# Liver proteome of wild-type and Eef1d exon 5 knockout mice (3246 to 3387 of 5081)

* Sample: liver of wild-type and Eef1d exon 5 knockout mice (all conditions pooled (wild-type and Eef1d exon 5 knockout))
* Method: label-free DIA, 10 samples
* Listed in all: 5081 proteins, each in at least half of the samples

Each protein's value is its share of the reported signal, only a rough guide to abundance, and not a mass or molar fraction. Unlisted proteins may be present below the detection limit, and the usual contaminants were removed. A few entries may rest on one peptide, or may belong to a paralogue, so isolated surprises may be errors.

rank	symbol	description	abundance (ppm)	found in
3246	Nufip2	FMR1-interacting protein NUFIP2	15	10/10
3247	Ubr3	E3 ubiquitin-protein ligase UBR3	15	10/10
3248	Phospho1	Phosphoethanolamine/phosphocholine phosphatase	15	10/10
3249	Birc6	Dual E2 ubiquitin-conjugating enzyme/E3 ubiquitin-protein ligase BIRC6	15	10/10
3250	Sowahb	Ankyrin repeat domain-containing protein SOWAHB	14	10/10
3251	Polr2a	DNA-directed RNA polymerase II subunit RPB1	14	10/10
3252	Arhgap29	Rho GTPase-activating protein 29	14	10/10
3253	Mrps2	Small ribosomal subunit protein uS2m	14	10/10
3254	Txnl4a	Thioredoxin-like protein 4A	14	10/10
3255	Nup214	Nuclear pore complex protein Nup214	14	10/10
3256	Dis3l2	DIS3-like exonuclease 2	14	10/10
3257	Hopx	Homeodomain-only protein	14	10/10
3258	Pfkm	ATP-dependent 6-phosphofructokinase, muscle type	14	10/10
3259	Rock1	Rho-associated protein kinase 1	14	10/10
3260	Ube3c	Ubiquitin-protein ligase E3C	14	10/10
3261	Clec4g	C-type lectin domain family 4 member G	14	10/10
3262	Vps11	Vacuolar protein sorting-associated protein 11 homolog	14	10/10
3263	Rbm25	RNA-binding protein 25	14	10/10
3264	Ngp	Neutrophilic granule protein	14	10/10
3265	Cdh1	Cadherin-1	14	10/10
3266	Selenof	Selenoprotein F	14	10/10
3267	Tmem143	Transmembrane protein 143	14	10/10
3268	Ddah2	Putative hydrolase DDAH2	14	10/10
3269	Mrps35	Small ribosomal subunit protein mS35	14	10/10
3270	Dennd5b	DENN domain-containing protein 5B	14	10/10
3271	Appl2	DCC-interacting protein 13-beta	14	10/10
3272	Snw1	SNW domain-containing protein 1	14	10/10
3273	Grk2	Beta-adrenergic receptor kinase 1	14	10/10
3274	Nop2	28S rRNA (cytosine-C(5))-methyltransferase	14	10/10
3275	Glyr1	Cytokine-like nuclear factor N-PAC	14	10/10
3276	Washc1	WASH complex subunit 1	14	10/10
3277	Lipt1	Lipoyl amidotransferase LIPT1, mitochondrial	14	10/10
3278	C1galt1	Glycoprotein-N-acetylgalactosamine 3-beta-galactosyltransferase 1	14	10/10
3279	Hnrnpf	Heterogeneous nuclear ribonucleoprotein F	14	10/10
3280	Ddrgk1	DDRGK domain-containing protein 1	14	10/10
3281	D2hgdh	D-2-hydroxyglutarate dehydrogenase, mitochondrial	14	10/10
3282	Gmfg	Glia maturation factor gamma	14	10/10
3283	Srsf2	Serine/arginine-rich splicing factor 2	14	10/10
3284	Irgq	Immunity-related GTPase family Q protein	14	10/10
3285	Prkaa1	5'-AMP-activated protein kinase catalytic subunit alpha-1	14	10/10
3286	Rbm5	RNA-binding protein 5	14	10/10
3287	Ascc2	Activating signal cointegrator 1 complex subunit 2	14	10/10
3288	Col4a1	Collagen alpha-1(IV) chain	14	10/10
3289	Ppp4r2	Serine/threonine-protein phosphatase 4 regulatory subunit 2	14	10/10
3290	Syt6	Synaptotagmin-6	14	10/10
3291	Nup98	Nuclear pore complex protein Nup98-Nup96	14	10/10
3292	Slc30a5	Proton-coupled zinc antiporter SLC30A5	14	10/10
3293	Cbx1	Chromobox protein homolog 1	14	10/10
3294	Slc25a46	Mitochondrial outer membrane protein SLC25A46	14	10/10
3295	Tmed1	Transmembrane emp24 domain-containing protein 1	14	10/10
3296	Trim56	E3 ubiquitin-protein ligase TRIM56	14	10/10
3297	Ormdl1	ORM1-like protein 1	14	10/10
3298	Mrpl38	Large ribosomal subunit protein mL38	14	10/10
3299	Gtf3c4	General transcription factor 3C polypeptide 4	14	10/10
3300	Cav1	Caveolin-1	14	10/10
3301	Ccdc167	Coiled-coil domain-containing protein 167	14	10/10
3302	Ube2j1	Ubiquitin-conjugating enzyme E2 J1	14	10/10
3303	Proz	Vitamin K-dependent protein Z	14	10/10
3304	Mtif2	Translation initiation factor IF-2, mitochondrial	14	10/10
3305	Cystm1	Cysteine-rich and transmembrane domain-containing protein 1	14	5/10
3306	Nup107	Nuclear pore complex protein Nup107	14	10/10
3307	Ate1	Arginyl-tRNA--protein transferase 1	14	10/10
3308	Nagk	N-acetyl-D-glucosamine kinase	14	10/10
3309	Gtf2f2	General transcription factor IIF subunit 2	14	10/10
3310	Atg5	Autophagy protein 5	14	10/10
3311	Tprkb	EKC/KEOPS complex subunit Tprkb	14	10/10
3312	Lrrfip1	Leucine-rich repeat flightless-interacting protein 1	14	10/10
3313	Mrpl48	Large ribosomal subunit protein mL48	14	10/10
3314	Psme4	Proteasome activator complex subunit 4	14	10/10
3315	Sh3glb1	Endophilin-B1	14	10/10
3316	Ubp1	Upstream-binding protein 1	14	10/10
3317	Smpd1	Sphingomyelin phosphodiesterase	14	10/10
3318	Rnf181	E3 ubiquitin-protein ligase RNF181	14	10/10
3319	Otud6b	Deubiquitinase OTUD6B	14	10/10
3320	Fetub	Fetuin-B	14	10/10
3321	Arfrp1	ADP-ribosylation factor-related protein 1	14	10/10
3322	Rrs1	Ribosome biogenesis regulatory protein homolog	14	10/10
3323	Bfar	Bifunctional apoptosis regulator	14	10/10
3324	Sars2	Serine--tRNA ligase, mitochondrial	14	10/10
3325	Dis3	Exosome complex exonuclease RRP44	14	10/10
3326	Ifi204	Interferon-activable protein 204	14	10/10
3327	Klhdc7a	Kelch domain-containing protein 7A	14	10/10
3328	Atg16l1	Autophagy-related protein 16-1	14	10/10
3329	Pes1	Pescadillo homolog	14	10/10
3330	Tsr2	Pre-rRNA-processing protein TSR2 homolog	14	10/10
3331	Sf3b4	Splicing factor 3B subunit 4	14	10/10
3332	Pgap1	GPI inositol-deacylase	14	10/10
3333	Polr1c	DNA-directed RNA polymerases I and III subunit RPAC1	14	10/10
3334	Psmg3	Proteasome assembly chaperone 3	14	10/10
3335	Spata5		14	10/10
3336	Bag5	BAG family molecular chaperone regulator 5	14	10/10
3337	Usp30	Ubiquitin carboxyl-terminal hydrolase 30	14	10/10
3338	Dym	Dymeclin	14	10/10
3339	Kpna4	Importin subunit alpha-3	14	10/10
3340	Stk3	Serine/threonine-protein kinase 3	14	9/10
3341	Cog6	Conserved oligomeric Golgi complex subunit 6	14	8/10
3342	Fxr1	RNA-binding protein FXR1	13	10/10
3343	Eipr1	EARP and GARP complex-interacting protein 1	13	10/10
3344	Cd300lg	CMRF35-like molecule 9	13	10/10
3345	Cert1	Ceramide transfer protein	13	10/10
3346	RtcA	RNA 3'-terminal phosphate cyclase	13	10/10
3347	Znfx1	NFX1-type zinc finger-containing protein 1	13	10/10
3348	Amdhd2	N-acetylglucosamine-6-phosphate deacetylase	13	10/10
3349	Ergic2	Endoplasmic reticulum-Golgi intermediate compartment protein 2	13	10/10
3350	Lnpep	Leucyl-cystinyl aminopeptidase	13	10/10
3351	Enoph1	Enolase-phosphatase E1	13	10/10
3352	Gtpbp8	GTP-binding protein 8	13	10/10
3353	Stx4	Syntaxin-4	13	10/10
3354	Wrnip1	ATPase WRNIP1	13	10/10
3355	Nars2	Asparaginyl-tRNA synthetase	13	10/10
3356	Nup37	Nucleoporin Nup37	13	8/10
3357	Nmnat3	Nicotinamide/nicotinic acid mononucleotide adenylyltransferase 3	13	10/10
3358	Alg11	GDP-Man:Man(3)GlcNAc(2)-PP-Dol alpha-1,2-mannosyltransferase	13	10/10
3359	Chordc1	Cysteine and histidine-rich domain-containing protein 1	13	10/10
3360	Pus1	Pseudouridylate synthase 1 homolog	13	10/10
3361	Clec3b	Tetranectin	13	10/10
3362	Rnf14	E3 ubiquitin-protein ligase RNF14	13	10/10
3363	Smyd5	Protein-lysine N-trimethyltransferase SMYD5	13	10/10
3364	Txndc9	Thioredoxin domain-containing protein 9	13	10/10
3365	Upp2	Uridine phosphorylase 2	13	10/10
3366	Heatr5b	HEAT repeat-containing protein 5B	13	10/10
3367	Slc25a44	Solute carrier family 25 member 44	13	10/10
3368	Tbc1d8b	TBC1 domain family member 8B	13	10/10
3369	Golga3	Golgin subfamily A member 3	13	10/10
3370	Eif4g3	Eukaryotic translation initiation factor 4 gamma 3	13	10/10
3371	Tapbpl	Tapasin-related protein	13	10/10
3372	Gtf2e2	General transcription factor IIE subunit 2	13	10/10
3373	Prpf39	Pre-mRNA-processing factor 39	13	10/10
3374	Lypla2	Acyl-protein thioesterase 2	13	10/10
3375	G6pdx	Glucose-6-phosphate 1-dehydrogenase X	13	10/10
3376	Slc17a2	Sodium-dependent phosphate transport protein 3	13	10/10
3377	Dop1b	Protein DOP1B	13	10/10
3378	Hsdl1	Inactive hydroxysteroid dehydrogenase-like protein 1	13	10/10
3379	Sntb2	Beta-2-syntrophin	13	10/10
3380	Col3a1	Collagen alpha-1(III) chain	13	10/10
3381	Sod3	Extracellular superoxide dismutase [Cu-Zn]	13	10/10
3382	Ncbp2	Nuclear cap-binding protein subunit 2	13	10/10
3383	Rufy1	RUN and FYVE domain-containing protein 1	13	10/10
3384	Pde3b	cGMP-inhibited 3',5'-cyclic phosphodiesterase 3B	13	10/10
3385	Galnt2	Polypeptide N-acetylgalactosaminyltransferase 2	13	10/10
3386	Sf3a2	Splicing factor 3A subunit 2	13	10/10
3387	Slc30a7	Zinc transporter 7	13	10/10